# Bacillus subtilis Iron-sulfur cluster assembly protein SufD (sufD)

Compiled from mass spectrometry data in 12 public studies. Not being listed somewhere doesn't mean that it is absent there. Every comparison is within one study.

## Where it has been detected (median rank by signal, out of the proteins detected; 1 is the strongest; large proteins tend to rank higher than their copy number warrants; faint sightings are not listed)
- pellicle biofilm [no. 90 of 2500 (1 study)]
- cultured cells [no. 98 of 1700 (7 studies, 60 to 190)]
- spores [no. 110 of 1300 (1 study)]
- spores and germinating cells [no. 140 of 1500 (1 study)]

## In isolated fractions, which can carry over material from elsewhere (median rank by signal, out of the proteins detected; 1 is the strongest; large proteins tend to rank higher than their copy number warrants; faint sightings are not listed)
- cultured cells, soluble fraction [no. 78 of 1700 (1 study)]
- cultured cells, cytosol [no. 80 of 930 (2 studies, 50 to 110)]

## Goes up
- 3% ethanol (60 min) vs untreated [Bacillus subtilis PY79 wild-type cells]: 1.9× (n=3)
- 3% ethanol (60 min) vs untreated, in stressosome deletion strain [Bacillus subtilis PY79 cells with clean deletion of rsbRA-rsbS and all other stressosome components]: 1.8× (n=3)
- 3% ethanol (60 min) vs untreated, in rsbRA/rsbS stop-codon strain [Bacillus subtilis PY79 cells with stop codons in rsbRA and rsbS and deletion of other stressosome components]: 1.7× (n=3)
- 20 h vs 8 h of biofilm growth [pellicle biofilm of Bacillus subtilis NCIB 3610]: 1.6× (n=3)
- 32 h vs 8 h of biofilm growth [pellicle biofilm of Bacillus subtilis NCIB 3610]: 1.8× (n=3)